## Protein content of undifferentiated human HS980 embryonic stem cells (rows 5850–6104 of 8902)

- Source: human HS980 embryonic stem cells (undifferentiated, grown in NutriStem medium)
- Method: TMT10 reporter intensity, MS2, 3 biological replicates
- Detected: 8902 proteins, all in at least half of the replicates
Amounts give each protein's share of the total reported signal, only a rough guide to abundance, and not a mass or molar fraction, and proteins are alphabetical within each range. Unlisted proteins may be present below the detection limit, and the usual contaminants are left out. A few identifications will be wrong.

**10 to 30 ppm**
ATP-binding cassette sub-family C member 4 (ABCC4) [O15439]; Putative protein-lysine deacylase ABHD14B (ABHD14B) [Q96IU4]; Acyl-CoA dehydrogenase family member 10 (ACAD10) [Q6JQN1]; Peroxisomal acyl-coenzyme A oxidase 3 (ACOX3) [O15254]; Adenylate kinase isoenzyme 5 (AK5) [Q9Y6K8]; Ankyrin repeat domain-containing protein 10 (ANKRD10) [Q9NXR5]; Annexin A8-like protein 1 (ANXA8L1/ANXA8) [Q5VT79]; Annexin A9 (ANXA9) [O76027]; AT-rich interactive domain-containing protein 5B (ARID5B) [Q14865]; ASNSD1 upstream open reading frame protein (ASDURF) [L0R819]; Autophagy-related protein 9A (ATG9A) [Q7Z3C6]; ATP synthase F(0) complex subunit j, mitochondrial (ATP5MJ) [P56378]; Copper-transporting ATPase 1 (ATP7A) [Q04656]; N-acetyllactosaminide beta-1,3-N-acetylglucosaminyltransferase 2 (B3GNT2) [Q9NY97]; BAG family molecular chaperone regulator 1 (BAG1) [Q99933]; BAG family molecular chaperone regulator 4 (BAG4) [O95429]; Bcl-2-like protein 1 (BCL2L1) [Q07817]; Bridge-like lipid transfer protein family member 1 (BLTP1) [Q2LD37]; Golgin-45 (BLZF1) [Q9H2G9]; Transcription factor IIIB 90 kDa subunit (BRF1) [Q92994]; UPF0696 protein C11orf68 (C11orf68) [Q9H3H3]; UPF0235 protein C15orf40 (C15orf40) [Q8WUR7]; Uncharacterized protein C1orf122 (C1orf122) [Q6ZSJ8]; C2 calcium-dependent domain-containing protein 4C (C2CD4C) [Q8TF44]; Carbonic anhydrase 3 (CA3) [P07451]; Carbonic anhydrase-related protein (CA8) [P35219]; Cell adhesion molecule 1 (CADM1) [Q9BY67]; Cell adhesion molecule 4 (CADM4) [Q8NFZ8].
Calcium/calmodulin-dependent protein kinase kinase 2 (CAMKK2) [Q96RR4]; E3 ubiquitin-protein ligase Hakai (CBLL1) [Q75N03]; Cyclin-C (CCNC) [P24863]; Cytidine deaminase (CDA) [P32320]; CCAAT/enhancer-binding protein beta (CEBPB) [P17676]; Glutathione-specific gamma-glutamylcyclotransferase 2 (CHAC2) [Q8WUX2]; Chondroitin sulfate synthase 2 (CHPF) [Q8IZ52]; Protein capicua homolog (CIC) [I3L2J0]; H(+)/Cl(-) exchange transporter 5 (CLCN5) [P51795]; Metal transporter CNNM4 (CNNM4) [Q6P4Q7]; Contactin-associated protein 1 (CNTNAP1) [P78357]; Collagen alpha-1(IV) chain (COL4A1) [P02462]; Cytochrome c oxidase copper chaperone (COX17) [Q14061]; Beta/gamma crystallin domain-containing protein 2 (CRYBG2) [Q8N1P7]; CTD small phosphatase-like protein 2 (CTDSPL2) [Q05D32]; CBP80/20-dependent translation initiation factor (CTIF) [O43310]; Protein CUSTOS (CUSTOS) [Q96C57]; Cytohesin-3 (CYTH3) [O43739]; Probable ATP-dependent RNA helicase DDX59 (DDX59) [Q5T1V6]; Differentially expressed in FDCP 6 homolog (DEF6) [Q9H4E7]; DENN domain-containing protein 1A (DENND1A) [Q8TEH3]; DENN domain-containing protein 5A (DENND5A) [Q6IQ26]; Microprocessor complex subunit DGCR8 (DGCR8) [Q8WYQ5]; D-glutamate cyclase, mitochondrial (DGLUCY) [Q7Z3D6]; Deoxyguanosine kinase, mitochondrial (DGUOK) [Q16854]; DnaJ homolog subfamily B member 2 (DNAJB2) [P25686]; Dedicator of cytokinesis protein 4 (DOCK4) [Q8N1I0]; Dipeptidyl peptidase 2 (DPP7) [Q9UHL4].
Ribonuclease 3 (DROSHA) [Q9NRR4]; Dermatan-sulfate epimerase (DSE) [Q9UL01]; Dysbindin (DTNBP1) [Q96EV8]; tRNA-uridine aminocarboxypropyltransferase 1 (DTWD1) [Q8N5C7]; Epidermal growth factor receptor kinase substrate 8-like protein 1 (EPS8L1) [Q8TE68]; Transcription factor ETV6 (ETV6) [P41212]; Ecotropic viral integration site 5 protein homolog (EVI5) [O60447]; Tissue factor (F3) [P13726]; Protein FAM171A1 (FAM171A1) [Q5VUB5]; Protein FAM210A (FAM210A) [Q96ND0]; Protein FAM83F (FAM83F) [Q8NEG4]; Ferry endosomal RAB5 effector complex subunit 3 (FERRY3) [Q9NQ89]; Fasciculation and elongation protein zeta-2 (FEZ2) [Q9UHY8]; Polyphosphoinositide phosphatase (FIG4) [Q92562]; Fidgetin (FIGN) [Q5HY92]; FK506-binding protein-like (FKBPL) [Q9UIM3]; FLYWCH family member 2 (FLYWCH2) [Q96CP2]; Folylpolyglutamate synthase, mitochondrial (FPGS) [Q05932]; FERM domain-containing protein 8 (FRMD8) [Q9BZ67]; Galactose-1-phosphate uridylyltransferase (GALT) [P07902]; Glycine amidinotransferase, mitochondrial (GATM) [P50440]; Ganglioside-induced differentiation-associated protein 2 (GDAP2) [Q9NXN4]; Glycerophosphodiester phosphodiesterase 1 (GDE1) [Q9NZC3]; Glucocorticoid-induced transcript 1 protein (GLCCI1) [Q86VQ1]; Guanine nucleotide-binding protein G(I)/G(S)/G(O) subunit gamma-2 (GNG2) [P59768]; GON-4-like protein (GON4L) [Q3T8J9]; GPN-loop GTPase 1 (GPN1) [Q9HCN4]; G protein-coupled receptor associated sorting protein 3 (GPRASP3) [Q6PI77].
GREB1-like protein (GREB1L) [Q9C091]; Glutamate receptor-interacting protein 1 (GRIP1) [Q9Y3R0]; Haloacid dehalogenase-like hydrolase domain-containing protein 3 (HDHD3) [Q9BSH5]; Methyltransferase HEMK2 (HEMK2) [Q9Y5N5]; 3-hydroxyisobutyrate dehydrogenase, mitochondrial (HIBADH) [P31937]; Heparan sulfate 2-O-sulfotransferase 1 (HS2ST1) [Q7LGA3]; Isoamyl acetate-hydrolyzing esterase 1 homolog (IAH1) [Q2TAA2]; Intercellular adhesion molecule 3 (ICAM3) [P32942]; Little elongation complex subunit 2 (ICE2) [Q659A1]; Interferon-induced protein with tetratricopeptide repeats 3 (IFIT3) [O14879]; Insulin-like growth factor-binding protein 3 (IGFBP3) [P17936]; Insulin-like growth factor-binding protein-like 1 (IGFBPL1) [Q8WX77]; Inositol polyphosphate 5-phosphatase K (INPP5K) [Q9BT40]; Bifunctional arginine demethylase and lysyl-hydroxylase JMJD6 (JMJD6) [Q6NYC1]; Cysteine-rich protein 2-binding protein (KAT14) [Q9H8E8]; E3 ubiquitin-protein ligase KCMF1 (KCMF1) [Q9P0J7]; BTB/POZ domain-containing protein KCTD5 (KCTD5) [Q9NXV2]; BTB/POZ domain-containing protein KCTD9 (KCTD9) [Q7L273]; ER lumen protein-retaining receptor 1 (KDELR1/KDELR2) [P24390]; Killer cell lectin-like receptor subfamily G member 2 (KLRG2) [A4D1S0]; tRNA wybutosine-synthesizing protein 4 (LCMT2) [O60294]; Probable D-lactate dehydrogenase, mitochondrial (LDHD) [Q86WU2]; LIM and calponin homology domains-containing protein 1 (LIMCH1) [Q9UPQ0]; Leucine-rich repeat and immunoglobulin-like domain-containing nogo receptor-interacting protein 1 (LINGO1) [Q96FE5]; Serine/threonine-protein kinase LMTK2 (LMTK2) [Q8IWU2]; Lysophosphatidylcholine acyltransferase 2 (LPCAT2) [Q7L5N7]; DISP complex protein LRCH3 (LRCH3) [Q96II8]; Complex III assembly factor LYRM7 (LYRM7) [Q5U5X0].
Putative nucleotidyltransferase MAB21L1 (MAB21L1) [Q13394]; Mastermind-like protein 1 (MAML1) [Q92585]; Microtubule-associated protein RP/EB family member 3 (MAPRE3) [Q9UPY8]; E3 ubiquitin-protein ligase MARCHF7 (MARCHF7) [Q9H992]; Male-enhanced antigen 1 (MEA1) [Q16626]; Mediator of RNA polymerase II transcription subunit 20 (MED20) [Q9H944]; Alpha-1,6-mannosyl-glycoprotein 2-beta-N-acetylglucosaminyltransferase (MGAT2) [Q10469]; Ubiquitin carboxyl-terminal hydrolase MINDY-2 (MINDY2) [Q8NBR6]; Target of rapamycin complex subunit LST8 (MLST8) [Q9BVC4]; Cobalamin trafficking protein CblD (MMADHC) [Q9H3L0]; Phosphatidylinositol-3,5-bisphosphate 3-phosphatase MTMR3 (MTMR3) [Q13615]; Mitochondrial transcription rescue factor 1 (MTRES1) [Q9P0P8]; Mitochondrial ubiquitin ligase activator of NFKB 1 (MUL1) [Q969V5]; Deubiquitinase MYSM1 (MYSM1) [Q5VVJ2]; Mitotic-spindle organizing protein 2B (MZT2B) [Q6NZ67]; N-acetylated-alpha-linked acidic dipeptidase 2 (NAALAD2) [Q9Y3Q0]; Glutamine-dependent NAD(+) synthetase (NADSYN1) [Q6IA69]; Alpha-N-acetylgalactosaminidase (NAGA) [P17050]; Alpha-N-acetylglucosaminidase (NAGLU) [P54802]; Arylamine N-acetyltransferase 1 (NAT1) [P18440]; Probable N-acetyltransferase 14 (NAT14) [Q8WUY8]; ATP-dependent (S)-NAD(P)H-hydrate dehydratase (NAXD) [Q8IW45]; Neutral cholesterol ester hydrolase 1 (NCEH1) [Q6PIU2]; NADH dehydrogenase [ubiquinone] 1 beta subcomplex subunit 7 (NDUFB7) [P17568]; Serine/threonine-protein kinase Nek3 (NEK3) [P51956]; Serine/threonine-protein kinase Nek6 (NEK6) [Q9HC98]; Neuroepithelial cell-transforming gene 1 protein (NET1) [Q7Z628]; NHS-like protein 2 (NHSL2) [Q5HYW2].
N-myc-interactor (NMI) [Q13287]; Nuclear receptor 2C2-associated protein (NR2C2AP) [Q86WQ0]; Nuclear receptor subfamily 2 group F member 6 (NR2F6) [P10588]; Endonuclease III-like protein 1 (NTHL1) [P78549]; U8 snoRNA-decapping enzyme (NUDT16) [Q96DE0]; Prolyl 3-hydroxylase 2 (P3H2) [Q8IVL5]; Polyadenylate-binding protein-interacting protein 2B (PAIP2B) [Q9ULR5]; PAN2-PAN3 deadenylation complex catalytic subunit PAN2 (PAN2) [Q504Q3]; PCNA-interacting partner (PARPBP) [Q9NWS1]; Probable proline--tRNA ligase, mitochondrial (PARS2) [Q7L3T8]; Pyroglutamyl-peptidase 1 (PGPEP1) [Q9NXJ5]; PHD finger protein 20 (PHF20) [Q9BVI0]; PHD finger protein 20-like protein 1 (PHF20L1) [A8MW92]; PHD finger protein 21A (PHF21A) [Q96BD5]; Phosphatidylinositol 4,5-bisphosphate 3-kinase catalytic subunit alpha isoform (PIK3CA) [P42336]; Pleckstrin homology domain-containing family A member 1 (PLEKHA1) [Q9HB21]; Plexin-D1 (PLXND1) [Q9Y4D7]; Paraneoplastic antigen-like protein 8A (PNMA8A) [Q86V59]; DNA-directed RNA polymerase III subunit RPC6 (POLR3F) [Q9H1D9]; DNA-directed RNA polymerase III subunit RPC10 (POLR3K) [Q9Y2Y1]; Protection of telomeres protein 1 (POT1) [Q9NUX5]; Neurabin-1 (PPP1R9A) [Q9ULJ8]; PRELI domain-containing protein 1, mitochondrial (PRELID1) [Q9Y255]; Protein kinase C zeta type (PRKCZ) [Q05513]; PRKR-interacting protein 1 (PRKRIP1) [Q9H875]; Neurotrypsin (PRSS12) [P56730]; Proteasome assembly chaperone 4 (PSMG4) [Q5JS54]; Prostate tumor-overexpressed gene 1 protein (PTOV1) [Q86YD1].
Ras-related protein Rab-24 (RAB24) [Q969Q5]; Retinoic acid receptor responder protein 2 (RARRES2) [Q99969]; Proto-oncogene c-Rel (REL) [Q04864]; Arginine-glutamic acid dipeptide repeats protein (RERE) [Q9P2R6]; Retroelement silencing factor 1 (RESF1) [Q9HCM1]; Reticulophagy regulator 3 (RETREG3) [Q86VR2]; Ral guanine nucleotide dissociation stimulator-like 2 (RGL2) [O15211]; Chaperone Ric-8B (RIC8B) [Q9NVN3]; Rho family-interacting cell polarization regulator 2 (RIPOR2) [Q9Y4F9]; RecQ-mediated genome instability protein 1 (RMI1) [Q9H9A7]; Ribosomal protein eL22-like (RPL22L1) [Q6P5R6]; Ribonuclease P protein subunit p25-like protein (RPP25L) [Q8N5L8]; Lysine-specific demethylase 9 (RSBN1) [Q5VWQ0]; RWD domain-containing protein 3 (RWDD3) [Q9Y3V2]; Protein SCO2 homolog, mitochondrial (SCO2) [O43819]; Serologically defined colon cancer antigen 8 (SDCCAG8) [Q86SQ7]; Semaphorin-4B (SEMA4B) [Q9NPR2]; Selenide, water dikinase 2 (SEPHS2) [Q99611]; Serine incorporator 5 (SERINC5) [Q86VE9]; Histone-lysine N-methyltransferase SETMAR (SETMAR) [Q53H47]; Sodium-dependent phosphate transporter 1 (SLC20A1) [Q8WUM9]; Mitochondrial ornithine transporter 1 (SLC25A15) [Q9Y619]; Long-chain fatty acid transport protein 6 (SLC27A6) [Q9Y2P4]; Zinc transporter 6 (SLC30A6) [Q6NXT4]; Acetyl-coenzyme A transporter 1 (SLC33A1) [O00400]; Zinc transporter ZIP6 (SLC39A6) [Q13433]; Large neutral amino acids transporter small subunit 4 (SLC43A2) [Q8N370]; Sodium-dependent multivitamin transporter (SLC5A6) [Q9Y289].
Sodium/hydrogen exchanger 7 (SLC9A7) [Q96T83]; SLIT and NTRK-like protein 4 (SLITRK4) [Q8IW52]; Cyclic GMP-AMP phosphodiesterase SMPDL3A (SMPDL3A) [Q92484]; Sorting nexin-33 (SNX33) [Q8WV41]; Transcription factor SOX-4 (SOX4) [Q06945]; Sp110 nuclear body protein (SP110) [Q9HB58]; Spindle and centriole-associated protein 1 (SPICE1) [Q8N0Z3]; Spindlin-4 (SPIN4) [Q56A73]; Osteopontin (SPP1) [P10451]; Protein sprouty homolog 4 (SPRY4) [Q9C004]; Single-stranded DNA-binding protein 3 (SSBP3) [Q9BWW4]; Syntaxin-binding protein 5 (STXBP5) [Q5T5C0]; Extracellular sulfatase Sulf-1 (SULF1) [Q8IWU6]; Synaptogyrin-2 (SYNGR2) [O43760]; TBC1 domain family member 7 (TBC1D7) [Q9P0N9]; Transcription factor 12 (TCF12) [Q99081]; Trimethylguanosine synthase (TGS1) [Q96RS0]; Tubulointerstitial nephritis antigen-like (TINAGL1) [Q9GZM7]; Transmembrane protein 106B (TMEM106B) [Q9NUM4]; Transmembrane protein 126A (TMEM126A) [Q9H061]; Transmembrane protein 131 (TMEM131) [Q92545]; Transmembrane protein 192 (TMEM192) [Q8IY95]; Transmembrane protein 223 (TMEM223) [A0PJW6]; Membralin (TMEM259) [Q4ZIN3]; Transmembrane protein 70, mitochondrial (TMEM70) [Q9BUB7]; Sigma intracellular receptor 2 (TMEM97) [Q5BJF2]; Thioredoxin-related transmembrane protein 4 (TMX4) [Q9H1E5]; Tonsoku-like protein (TONSL) [Q96HA7].
Torsin-3A (TOR3A) [Q9H497]; TPR and ankyrin repeat-containing protein 1 (TRANK1) [O15050]; Transcriptional-regulating factor 1 (TRERF1) [Q96PN7]; Tripartite motif-containing protein 16 (TRIM16) [O95361]; E3 ubiquitin-protein ligase TRIM4 (TRIM4) [Q9C037]; U5 small nuclear ribonucleoprotein TSSC4 (TSSC4) [Q9Y5U2]; Twinkle mtDNA helicase (TWNK) [Q96RR1]; Tyrosine-protein kinase receptor TYRO3 (TYRO3) [Q06418]; tRNA wybutosine-synthesizing protein 5 (TYW5) [A2RUC4]; Ubiquitin-conjugating enzyme E2 variant 3 (UEVLD) [Q8IX04]; Valine--tRNA ligase, mitochondrial (VARS2) [Q5ST30]; Transcription cofactor vestigial-like protein 4 (VGLL4) [Q14135]; Vacuole membrane protein 1 (VMP1) [Q96GC9]; Vacuolar protein sorting-associated protein 37C (VPS37C) [A5D8V6]; WASH complex subunit 2C (WASHC2C) [Q9Y4E1]; WD repeat and FYVE domain-containing protein 2 (WDFY2) [Q96P53]; WD repeat-containing protein 81 (WDR81) [Q562E7]; Xylulose kinase (XYLB) [O75191]; Endoribonuclease YbeY (YBEY) [P58557]; Protein YIPF1 (YIPF1) [Q9Y548]; E3 SUMO-protein ligase ZBED1 (ZBED1) [O96006]; Zinc finger and BTB domain-containing protein 40 (ZBTB40) [Q9NUA8]; Zinc finger CCCH domain-containing protein 6 (ZC3H6) [P61129]; Zinc finger CCCH-type antiviral protein 1-like (ZC3HAV1L) [Q96H79]; AN1-type zinc finger protein 3 (ZFAND3) [Q9H8U3]; Zinc finger TRAF-type-containing protein 1 (ZFTRAF1) [P0DTL6]; Zinc finger protein 208 (ZNF208) [O43345]; Zinc finger protein 280D (ZNF280D) [Q6N043].
Zinc finger protein 525 (ZNF525) [Q8N782]; Zinc finger protein 625 (ZNF625) [Q96I27]; Zinc finger protein 706 (ZNF706) [Q9Y5V0].